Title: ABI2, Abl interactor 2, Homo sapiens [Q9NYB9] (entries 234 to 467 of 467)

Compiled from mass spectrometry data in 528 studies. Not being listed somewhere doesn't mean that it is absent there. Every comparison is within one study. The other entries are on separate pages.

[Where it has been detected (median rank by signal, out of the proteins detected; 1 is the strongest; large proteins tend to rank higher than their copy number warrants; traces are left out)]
trophectoderm-like cells	no. 4300 of 8600 (1 study)
COR-L24 cells	no. 4300 of 8500 (1 study)
HCT116 cells	no. 3800 of 6700 (16 studies, middle half 3000 to 4100)
PNT1A cells	no. 3400 of 5300 (1 study)
KGN cells	no. 3100 of 4600 (2 studies, 2800 to 3500)
myotubes	no. 3200 of 4800 (1 study)
OV231 cells	no. 4000 of 7200 (1 study)
SW1463 cells	no. 4400 of 8600 (1 study)
pluripotent stem cells	no. 3500 of 5600 (1 study)
GAMG cells	no. 3900 of 7000 (2 studies, 3500 to 4300)
Huh7 cells	no. 4200 of 7900 (6 studies, 2600 to 6000)
fibroblasts (Homo sapiens with Murine respirovirus)	no. 4000 of 7300 (1 study)
colorectal cancer organoids	no. 3800 of 6400 (1 study)
iPSC-derived macrophages	no. 3800 of 6400 (2 studies, 1800 to 5800)
fibroblasts	no. 4100 of 7300 (3 studies, 2300 to 4700)
brain microvascular endothelial cells	no. 3900 of 6500 (2 studies, 3300 to 4400)
pancreatic islets	no. 4000 of 6900 (1 study)
Ramos cells	no. 4000 of 6800 (1 study)
LS180 cells	no. 5000 of 11000 (1 study)
pericytes	no. 3900 of 6500 (1 study)
induced hepatocytes	no. 3700 of 5900 (1 study)
cardiac endothelial cells	no. 4500 of 8400 (1 study)
mesangial cells	no. 4000 of 6800 (1 study)
sperm	no. 4000 of 6800 (2 studies, 3200 to 4900)
T-REx-293 cells	no. 4600 of 8900 (1 study)
kidney tubules	no. 3400 of 5000 (1 study)
Huh7 cells (Homo sapiens with Severe acute respiratory syndrome coronavirus 2)	no. 4300 of 7600 (1 study)
SK-MEL-2 cells	no. 4400 of 8000 (1 study)
HEK293T cells (Homo sapiens with Severe acute respiratory syndrome coronavirus 2)	no. 3600 of 5200 (1 study)
iPSC-derived astrocytes (Homo sapiens with JC polyomavirus)	no. 4300 of 7600 (1 study)
THP-1 macrophages (Homo sapiens with Vaccinia virus)	no. 4200 of 7200 (1 study)
THP-1 cells	no. 4000 of 6400 (1 study)
brain endothelial cells	no. 4600 of 8500 (1 study)
HEK293 Flp-In cells	no. 4600 of 8400 (1 study)
blood outgrowth endothelial cells	no. 4600 of 8300 (1 study)
AsPC-1 cells	no. 4100 of 6700 (1 study)
mobilized peripheral blood CD34+ cells	no. 4600 of 8300 (1 study)
HT-1080 cells	no. 4100 of 6600 (2 studies, 3300 to 4800)
MIA PaCa-2 cells	no. 4200 of 6800 (5 studies, 3300 to 4600)
Flp-In 293 cells	no. 4400 of 7700 (1 study)
interventricular septum	no. 3700 of 5400 (1 study)
cultured adipocytes	no. 3900 of 6000 (1 study)
iPSC-derived neuronal cells	no. 4500 of 7600 (1 study)
NCI-H2030 cells	no. 4000 of 6200 (1 study)
HFFF-TERT fibroblasts (Homo sapiens with human cytomegalovirus)	no. 4400 of 7300 (1 study)
SU.86.86 cells	no. 4600 of 7900 (1 study)
lentoid bodies	no. 4800 of 8700 (1 study)
OECM-1 cells	no. 4200 of 6700 (1 study)
cancer-associated fibroblasts	no. 4300 of 6700 (2 studies, 4200 to 4300)
iPSC-derived myoblasts	no. 4000 of 5700 (1 study)
DU145 cells	no. 4100 of 6000 (1 study)
SNU-C5 cells (Homo sapiens with Escherichia coli)	no. 5000 of 9100 (1 study)
A-498 cells	no. 4500 of 7400 (1 study)
soleus muscle	no. 4000 of 5800 (1 study)
jejunal enteroids	no. 4400 of 6700 (1 study)
foreskin fibroblasts	no. 4600 of 7200 (1 study)
HFFF2 cells	no. 4400 of 6700 (1 study)
prostate cancer organoids	no. 4500 of 7100 (1 study)
kidney endothelial cells	no. 5000 of 8500 (1 study)
lung endothelial cells	no. 5000 of 8500 (1 study)
kidney	no. 4400 of 6400 (1 study)
T-ALL cells	no. 4700 of 7500 (1 study)
kidney tubulointerstitium	no. 4500 of 6800 (1 study)
RKO cells	no. 4700 of 7300 (3 studies, 4600 to 4800)
tumor	no. 4300 of 6200 (1 study)
liver sinusoidal endothelial cells	no. 4600 of 6800 (1 study)
SNU-C5 cells	no. 4900 of 8000 (1 study)
SW1990 cells	no. 4600 of 7000 (1 study)
kidney tubular epithelial cells	no. 5300 of 9200 (1 study)
gastric cancer cell lines	no. 4800 of 7500 (1 study)
KM12SM cells	no. 4600 of 6700 (1 study)
CD34+ hematopoietic stem/progenitor cells	no. 4700 of 7000 (1 study)
EBC-1 cells	no. 4700 of 7100 (1 study)
colorectal tumor	no. 5700 of 10000 (1 study)
iPSC-derived endothelial cells	no. 4700 of 6700 (1 study)
hippocampal graft (Homo sapiens with Mus musculus)	no. 5000 of 7600 (1 study)
Ewing sarcoma cells	no. 5000 of 7300 (1 study)
lung	no. 5800 of 9800 (2 studies, 5500 to 6000)
H1299 cells	no. 5000 of 7300 (3 studies, 2600 to 5200)
KYSE-270 cells	no. 5400 of 8300 (1 study)
NALM-6 cells	no. 5500 of 8100 (1 study)
MEL202 R625G-DEG cells	no. 5400 of 7900 (1 study)
cultured cancer cells	no. 5500 of 8300 (1 study)
D283 Med cells	no. 6000 of 9600 (1 study)
A549 cells (Homo sapiens with Influenza A virus)	no. 6000 of 8800 (2 studies, 5800 to 6100)
NCI-H660 cells	no. 6500 of 9500 (1 study)

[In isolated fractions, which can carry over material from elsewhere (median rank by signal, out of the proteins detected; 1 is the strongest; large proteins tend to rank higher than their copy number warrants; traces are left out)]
A549 cells, early endosomes (Homo sapiens with Influenza A virus)	no. 910 of 7400 (1 study)
angular gyrus, sarkosyl-insoluble fraction	no. 930 of 7500 (1 study)
fetal cortex cerebroids, soluble ECM fraction	no. 580 of 2800 (1 study)
iPSC-derived astrocytes, extracellular vesicles	no. 740 of 3600 (1 study)
iPSC-derived astrocytes, extracellular vesicles (Homo sapiens with JC polyomavirus)	no. 800 of 3600 (1 study)
fetal cortex cerebroids, cellular CHAPS-soluble fraction	no. 700 of 2700 (1 study)
NBL-S cells, plasma membrane	no. 1000 of 4800 (1 study)
Jurkat cells, extracellular vesicles	no. 950 of 3600 (1 study)
cerebral cortex, microvessels	no. 1300 of 6100 (1 study)
neuroblastoma xenograft, plasma membrane	no. 1200 of 4300 (1 study)
NLF cells, plasma membrane	no. 1200 of 4300 (1 study)
LAPC-4 cells, extracellular vesicles	no. 1500 of 5600 (1 study)
NB-EBC1 cells, plasma membrane	no. 1400 of 5000 (1 study)
A549 cells, late endosomes (Homo sapiens with Influenza A virus)	no. 1800 of 7200 (1 study)

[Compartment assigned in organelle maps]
cytosol	NCI-H1975 cells, NCI-H727 cells, SGBS preadipocytes
cytosol, including cytoskeleton	HCC827 cells, NCI-H322 cells, U251 cells

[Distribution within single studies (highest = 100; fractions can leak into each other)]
bone cancer cell lines 100, soft tissue cancer cell lines 75, endometrium cancer cell lines 72, central nervous system cancer cell lines 67, down to haematopoietic and lymphoid cancer cell lines 34
MDA-MB-157 cells 100, CAL-51 cells 98, MCF7 cells 75, BT-20 cells 62, down to HCC1143 cells 53
MOLT-13 cells 100, MOLT-14 cells 100, Kasumi-2 cells 95, MHH-CALL-3 cells 86, down to TALL-104 cells 23
TT cells 100, COR-L24 cells 52, SU.86.86 cells 39, KYSE-270 cells 25
SK-N-AS cells 100, Jurkat cells 50, HEK293T cells 49, CAL-33 cells 42
SNU-387 cells 100, HLF cells 74, HLE cells 73, PH5CH hepatocytes 71, down to HuH-1 cells 42
BLM cells 100, MCF7 cells 86, LPS141 cells 83, NCI-H1975 cells 74, down to K562 cells 10
SNU-387 cells 100, HLF cells 75, HLE cells 74, PH5CH cells 71, down to HuH-1 cells 43
NCI-H23 cells culture medium 100, NCI-H1975 cells culture medium 55, NCI-H1437 cells culture medium 44
A2780 cells 100, KURAMOCHI cells 73, SK-OV-3 cells 67, CaOV3 cells 58, down to IGROV1 cells 31
MOLM-16 cells 100, K562 cells 64, NOMO-1 cells 47
fractions of MDA-MB-231 cells: small extracellular vesicles 100, blebbisomes 49, large extracellular vesicles 46, motile vesicles 34

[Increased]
human 22Rv1 prostate cancer cells vs human RWPE-1 benign prostate epithelial cells; 22Rv1 prostate cancer cells vs benign RWPE-1 cells, both in MEM: 2.5-fold (n=3)
human C3A hepatocellular carcinoma cells; 3D culture vs 2D culture: 1.5-fold (n=3)
human cerebral organoids derived from stem cells; day 25 vs day 0 of differentiation: 1.3-fold (n=4)
human cerebral organoids derived from stem cells; day 43 vs day 0 of differentiation: 1.5-fold (n=4)
human cerebral organoids derived from stem cells; day 70 vs day 0 of differentiation: 1.9-fold (n=4)
human cerebral organoids derived from stem cells; day 120 vs day 0 of differentiation: 2-fold (n=4)
human CHLA-10 Ewing sarcoma cells with doxycycline-inducible EWSR1-FLI1 shRNA; doxycycline-induced EWSR1-FLI1 knockdown vs untreated: 2-fold (n=3)
10-week cortical organoids differentiated from human induced pluripotent stem cells vs human induced pluripotent stem cells (UCLiOO017-A-1 line); cortical organoids (IDMA medium) vs undifferentiated iPSCs: 2.9-fold (n=3)
10-week cortical organoids differentiated from human induced pluripotent stem cells vs human induced pluripotent stem cells (UCLiOO017-A-1 line); cortical organoids (BrainPhys medium) vs undifferentiated iPSCs: 1.7-fold (n=3)
embryoid bodies differentiated from human hi12 iPSCs vs human hi12 induced pluripotent stem cells; embryoid bodies vs iPSCs: 1.4-fold (n=3)
extracellular vesicles from human HEK-293T cells; TSPAN2 overexpression vs CD63 overexpression: 1.6-fold (n=3)
H9 human embryonic stem cells differentiating into induced neurons by NGN2 induction; day 6 vs day 0 of neuronal differentiation: 1.3-fold (n=2)
H9 human embryonic stem cells differentiating into induced neurons by NGN2 induction; day 10 vs day 0 of neuronal differentiation: 1.4-fold (n=2)
H9 human embryonic stem cells differentiating into induced neurons by NGN2 induction; day 12 vs day 0 of neuronal differentiation: 1.4-fold (n=2)
human iPSC-derived NGN2-induced glial-free excitatory neurons (igNeurons) differentiated from iPSCs; 9 days of differentiation vs undifferentiated iPSCs: 2.7-fold (n=3)
human iPSC-derived NGN2-induced glial-free excitatory neurons (igNeurons) differentiated from iPSCs; day 40 neurons vs undifferentiated iPSCs: 3.5-fold (n=3)
human iPSC-derived cells carrying doxycycline-inducible NGN2, cultured feeder-free; day 14 of neuronal induction vs undifferentiated iPSCs: 1.9-fold (n=3)
human iPSC-derived cardiomyocytes; day 60 vs day 5 of maturation, wild type: 6.4-fold (n=3)
human KOLF2.1J iPSCs differentiated into neurons in culture; day 10 of neuronal differentiation vs undifferentiated iPSCs: 2-fold (n=5)
human KOLF2.1J iPSCs differentiated into neurons in culture; day 14 of neuronal differentiation vs undifferentiated iPSCs: 3.1-fold (n=5)
human KOLF2.1J iPSCs differentiated into neurons in culture; day 21 of neuronal differentiation vs undifferentiated iPSCs: 3.4-fold (n=5)
human KOLF2.1J iPSCs differentiated into neurons in culture; day 28 of neuronal differentiation vs undifferentiated iPSCs: 3.4-fold (n=5)
human LUHMES cells differentiated towards neurons in culture; day 15 of differentiation vs day 0, wild type: 2.4-fold (n=3)
3D neural stem cell spheroids derived from human SBAD2 iPSCs by neural induction vs human SBAD2 induced pluripotent stem cells; day 21 neural stem cells vs day 0 iPSCs: 1.7-fold (n=5)
human OCI-Ly7 diffuse large B cell lymphoma cells; EZH2 inhibitor vs DMSO: 2.5-fold (n=4)
human OCI-Ly8 diffuse large B cell lymphoma cells; DOT1L inhibitor plus EZH2 inhibitor vs DMSO: 1.8-fold (n=4)
human PC3 prostate cancer cells vs human RWPE-1 benign prostate epithelial cells; PC3 prostate cancer cells vs benign RWPE-1 cells, both in MEM: 4.4-fold (n=3)
primary human retinal endothelial cells; miR-143 mimic vs scrambled control miRNA: 1.9-fold (n=4)
human naive pluripotent stem cells differentiated in 2D culture toward trophectoderm; 2% DMSO vs N2B27 medium without DMSO: 1.5-fold

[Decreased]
migrasomes purified from human 786-O renal carcinoma cells; ITM2B knockdown vs control: 1.9-fold (n=3)
human A375 melanoma cells; TYW2 knockout vs wild type: 1.6-fold (n=6)
angular gyrus of human brain, sarkosyl-insoluble fraction; Alzheimer's disease vs age-matched controls: 1.8-fold (n=44)
human ASC/TERT1 adipose-derived mesenchymal stem cells carrying an empty vector; osteogenic induction for 14 days vs growth medium (day 0), mock control cells: 1.9-fold (n=3)
primary B cells isolated from human peripheral blood and cultured; EBV infection (2 days) vs uninfected: 1.6-fold (n=3)
primary B cells isolated from human peripheral blood and cultured; EBV infection (4 days) vs uninfected: 2.5-fold (n=3)
primary B cells isolated from human peripheral blood and cultured; EBV infection (7 days) vs uninfected: 2.8-fold (n=3)
primary B cells isolated from human peripheral blood and cultured; EBV infection (14 days) vs uninfected: 2.6-fold (n=3)
primary B cells isolated from human peripheral blood and cultured; EBV infection (28 days) vs uninfected: 2.5-fold (n=3)
human BT474 breast cancer cells; 20 µM E2 vs untreated: 1.7-fold (n=4)
human CHLA-25 Ewing sarcoma cells with doxycycline-inducible EWSR1-ERG shRNA; doxycycline-induced EWSR1-ERG knockdown vs untreated: 1.6-fold (n=3)
differentiated epithelial cells of human colon organoids grown in vitro vs stem cells of human colon organoids grown in vitro; differentiated cells vs stem cells: 2-fold (n=3)
human H9 embryonic stem cells grown on Matrigel after passage on mouse feeder fibroblasts; DAP5 shRNA knockdown vs non-targeting shRNA: 1.7-fold (n=4)
human HEK293 wild-type cells; hypoxia (1% O2, 1 week) vs normoxia (21% O2): 1.8-fold (n=3)
human HMC3 microglial cells; Torin2 (24 h) vs DMSO: 1.6-fold (n=3)
induced hepatocytes differentiated from human iPSCs in culture vs human induced pluripotent stem cells; induced hepatocytes vs iPSCs, both control: 2.1-fold (n=5)
small extracellular vesicles from the supernatant of human iPSC-derived astrocytes; TNFα and IL-1β stimulation (14 days) vs unstimulated: 1.7-fold (n=5)
human iPSC-derived cardiomyocytes; day 60 vs day 5 of maturation, cTnC D65A mutant: 10-fold (n=3)
human Ff-I01 iPSCs differentiated into hepatocyte-like cells in 2D culture; day 4 of differentiation vs day 0 iPSCs: 2-fold (n=2)
human Ff-I01 iPSCs differentiated into hepatocyte-like cells in 2D culture; day 7 of differentiation vs day 0 iPSCs: 2.6-fold (n=3)
human Ff-I01 iPSCs differentiated into hepatocyte-like cells in 2D culture; day 9 of differentiation vs day 0 iPSCs: 2.1-fold (n=3)
human Ff-I01 iPSCs differentiated into hepatocyte-like cells in 2D culture; day 11 of differentiation vs day 0 iPSCs: 2.4-fold (n=3); this study has 3 more such comparisons
human jejunal enteroids derived from adult stem cells; basal-out suspension culture vs Matrigel culture, both in differentiation medium for 6 days: 4.1-fold (n=4)
human JMSU1 bladder cancer cells; erdafitinib-resistant vs parental: 2-fold (n=3)
lung tissue of non-small cell lung cancer patients; lung tumor vs normal tumor-adjacent tissue: 1.6-fold (n=25)
human high-grade serous ovarian cancer cells; BCL2 inhibitor (72 h) vs DMSO: 2.2-fold (n=3)
human induced pluripotent stem cell-derived retinal pigment epithelium monolayers; 48 h after enzymatic dissociation vs undissociated monolayer: 1.3-fold (n=3)
laser-microdissected grey matter of temporal cortex from human post-mortem brain; semantic dementia vs non-demented controls: 1.6-fold (n=22)
human umbilical vein endothelial cells (HUVEC) cultured under flow or static conditions; laminar shear stress vs static: 1.6-fold (n=4)
human UM-Chor1 chordoma cells expressing Cas9; TBXT-inhibiting DARPin D4 vs control DARPin E3_5, both with non-targeting sgRNA: 1.5-fold (n=3)
human WI-38 fibroblast cells; aging vs control: 1.8-fold

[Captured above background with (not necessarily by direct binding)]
streptavidin pull-downs from human Flp-In T-REx HEK293 cells expressing BirA* fusion proteins, treated with tetracycline and biotin; EPHB6-BirA*-FLAG pull-down vs YFP-BirA*-FLAG control: 6.5-fold (n=3)
streptavidin pull-downs from human HEK293T cells; miniTurbo-CSNK1G1 (30 min biotin) vs miniTurbo-V5 alone (60 min biotin): quantified only in CK1γ1 bait (n=3)
streptavidin pull-downs of biotinylated proteins from human HEK293T cells; APEX2-HspB2 with equimolar HspB3 vs APEX2-NLS control: 3.7-fold (n=2)
streptavidin pull-downs from human HEK293 T-REx cells expressing BirA*-FLAG fusions, induced with tetracycline and treated with biotin; EPHA2-BirA*-FLAG BioID vs YFP-BirA*-FLAG control: 5.1-fold (n=3)

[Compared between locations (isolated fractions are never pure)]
Homo sapiens A549 cells; late vs early endosomes, infected without amphotericin B: 2.3-fold lower (n=3)
extracellular vesicles isolated by density gradient from postmortem brain tissue of individuals with Alzheimer's disease; density fraction 7 (mitochondria-enriched EVs) vs fraction 4 (endo-lysosomal-enriched EVs): 2.1-fold lower (n=8)
extracellular vesicles isolated by density gradient from postmortem brain tissue of individuals with Alzheimer's disease; density fraction 8 vs fraction 1: 4.6-fold lower (n=5)
Homo sapiens CD4+ T cells; nucleus vs cytosol, resting cells: 3.7-fold lower (n=3)
Homo sapiens CD4+ T cells; membrane/organelle fraction vs cytosol, resting cells: 2.6-fold lower (n=3)
cortical brain tissue of healthy adult humans; isolated cerebral vessels vs bulk cortical tissue: 5.5-fold lower (n=4)
Homo sapiens; HUVECs vs iPSCs: quantified only in iPSC (n=3)
extracellular vesicles from conditioned medium of human Jurkat cells; 100,000 g pellet vs 10,000 g pellet: 9.6-fold higher (n=3)
Homo sapiens; KURAMOCHI vs OVSAHO cells: 2.2-fold higher (n=6)
Homo sapiens; KURAMOCHI vs NIHOVCAR3 cells: 2.1-fold higher (n=6)
extracellular vesicles from human MDA-MB-231 breast cancer cells; MoVes vs small EVs: 2.8-fold lower (n=3)
human SW620 colorectal cancer cells; small extracellular vesicles vs cell lysate: quantified only in SW620 sEV (n=3)
human SW620 colorectal cancer cells; large extracellular vesicles vs cell lysate: quantified only in SW620 lEV (n=3)
Homo sapiens trophectoderm stem cells; extracellular vesicles vs whole cell lysate: 2.7-fold higher (n=6)
laser-microdissected formalin-fixed post-mortem human brain tissue; white matter vs cortex in control brain: 2.2-fold lower (n=3)

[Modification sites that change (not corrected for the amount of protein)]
S183 phosphorylation (Q9NYB9): washed blood platelets from healthy adult volunteers; CRP-XL (10 µg/ml, 5 min) vs resting: 1.4-fold lower (n=5)
S183 phosphorylation (Q9NYB9): differentiated human SGBS adipocytes at day 12 vs human SGBS preadipocytes; differentiated adipocytes (solvent) vs preadipocytes: 1.7-fold lower (n=4)
S183 phosphorylation (Q9NYB9): human pluripotent stem cells differentiating into cerebral organoids; 4 days vs 0 min of differentiation: 1.4-fold higher (n=4)
S183 phosphorylation (Q9NYB9): human pluripotent stem cells differentiating into cerebral organoids; 8 days vs 0 min of differentiation: 1.5-fold higher (n=4)
S187 phosphorylation (Q9NYB9): differentiated human SGBS adipocytes at day 12 vs human SGBS preadipocytes; differentiated adipocytes (solvent) vs preadipocytes: 1.8-fold lower (n=4)
S196 phosphorylation (Q9NYB9): human 5637 bladder cancer cells; hypoxia and glucose deprivation vs normoxia and glucose-replete: quantified only in 5637 normoxia (n=3)
S196 phosphorylation (Q9NYB9): human HMEC-1 microvascular endothelial cells; calcium ionophore-derived EVs (30 min) vs PBS: 2-fold lower (n=3)
S196 phosphorylation (Q9NYB9): human pluripotent stem cells differentiating into cerebral organoids; 8 days vs 0 min of differentiation: 1.8-fold higher (n=4)
S216 phosphorylation (Q9NYB9): human MIA PaCa-2 pancreatic cancer cells; MRTX1257 (24 h) vs DMSO: 1.8-fold lower (n=4)
S216 phosphorylation (Q9NYB9): human PANC-1 pancreatic carcinoma cells; vvDD-IL2 vaccinia virus infection vs mock: 1.7-fold lower (n=4)
S216 phosphorylation (Q9NYB9): human SW-480 colorectal adenocarcinoma cells; LB-100 (4 µM, 12 h) vs untreated: 2.8-fold higher (n=4)
S224 phosphorylation (Q9NYB9): human 59M ovarian cancer cells; CT45 siRNA vs control siRNA, carboplatin: quantified only in siCT45 carboplatin (n=4)
S227 phosphorylation (Q9NYB9): human 5637 bladder cancer cells; hypoxia and glucose deprivation vs normoxia and glucose-replete: 2.1-fold lower (n=3)
S227 phosphorylation (Q9NYB9): human BL-2 Burkitt lymphoma cells; 30 min anti-IgM stimulation vs unstimulated, both with DMSO solvent: 1.6-fold lower (n=2)
S227 phosphorylation (Q9NYB9): human MIA PaCa-2 pancreatic cancer cells; MRTX1257 (24 h) vs DMSO: 1.5-fold lower (n=4)
S227 phosphorylation (Q9NYB9): human PANC-1 pancreatic carcinoma cells; vvDD-IL2 vaccinia virus infection vs mock: 1.4-fold lower (n=4)
S227 phosphorylation (Q9NYB9): human pancreatic ductal adenocarcinoma cells; copanlisib plus subasumstat (24 h) vs vehicle control (24 h): 1.8-fold lower (n=3)
S227 phosphorylation (Q9NYB9): human pluripotent stem cells differentiating into cerebral organoids; 8 days vs 0 min of differentiation: 1.3-fold higher (n=4)
S227 phosphorylation (Q9NYB9): human SW837 colorectal cancer cells; MRTX1257 (24 h) vs DMSO: 1.3-fold lower (n=4)
S233 phosphorylation (Q9NYB9): human BL-2 Burkitt lymphoma cells; 30 min anti-IgM stimulation vs unstimulated, both with DMSO solvent: 1.9-fold higher (n=2)
S233 phosphorylation (Q9NYB9): human retinal pigment epithelial cells; USP7 inhibitor (2 h) vs untreated: 1.9-fold higher (n=3)
S233 phosphorylation (Q9NYB9): human retinal pigment epithelial cells; USP7 inhibitor (4 h) vs untreated: 2.2-fold higher (n=2)
S233 phosphorylation (Q9NYB9): human retinal pigment epithelial cells; okadaic acid vs untreated: 2.8-fold higher (n=3)
S233 phosphorylation (Q9NYB9): human RPE1 epithelial cells; DYRK1B-SFB overexpression (doxycycline, 36 h) vs DYRK1B control line: 3.1-fold higher (n=2)
S242 phosphorylation (Q9NYB9): human HaCaT cells; 10% serum (10 min) vs untreated: 4.6-fold higher (n=4)
S242 phosphorylation (Q9NYB9): human ML-1 cells; 10% serum (10 min) vs untreated: 1.8-fold higher (n=4)
S243 phosphorylation (Q9NYB9): human NCI-H358 lung cancer cells; MRTX1257 (24 h) vs DMSO: 1.6-fold lower (n=4)
S368 phosphorylation (Q9NYB9): human cardiac myocytes (HCM) in culture; 10% serum (10 min) vs untreated: 2.3-fold lower (n=4)
S368 phosphorylation (Q9NYB9): human DLD-1 cells; 10% serum (10 min) vs untreated: 2.2-fold lower (n=4)
S368 phosphorylation (Q9NYB9): human retinal pigment epithelial cells; okadaic acid vs untreated: 1.5-fold higher (n=3)
S368 phosphorylation (Q9NYB9): human skin-derived mast cells cultured from skin; SCF (8 min) vs untreated: 2.6-fold lower (n=3)
S368 phosphorylation (Q9NYB9): human skin-derived mast cells cultured from skin; SCF (30 min) vs untreated: 3-fold lower (n=3)
S368 phosphorylation (Q9NYB9): human skin-derived mast cells cultured from foreskin tissue; SCF (8 min) vs untreated: 2.6-fold lower (n=3)
S368 phosphorylation (Q9NYB9): human skin-derived mast cells cultured from foreskin tissue; SCF (30 min) vs untreated: 3-fold lower (n=3)
T178 phosphorylation (Q9NYB9): human ML-1 cells; 10% serum (10 min) vs untreated: 110-fold lower (n=4)
T361 phosphorylation (Q9NYB9): human OVCAR5 ovarian cancer cells; cisplatin for 24 h vs untreated, V5-CT45 cells: quantified only in CT45 untreated (n=4)
Y198 phosphorylation (Q9NYB9): human cardiac myocytes (HCM) in culture; 10% serum (10 min) vs untreated: 1.8-fold lower (n=4)
Y213 phosphorylation (Q9NYB9): human pluripotent stem cells differentiating into cerebral organoids; 4 days vs 0 min of differentiation: 2.2-fold higher (n=4)
Y213 phosphorylation (Q9NYB9): human pluripotent stem cells differentiating into cerebral organoids; 8 days vs 0 min of differentiation: 1.8-fold higher (n=4)
Y213 phosphotyrosine (Q9NYB9): orthotopic xenograft tumours of human HPAF-II pancreatic cancer cells in NSG mice; ETC-159 (56 h) vs vehicle: quantified only in vehicle (n=5)
Y460 phosphotyrosine (Q9NYB9): human TMD8 lymphoma cells expressing BTK; BTK L528W vs wild-type BTK, both DMSO-treated: 1.9-fold lower (n=2)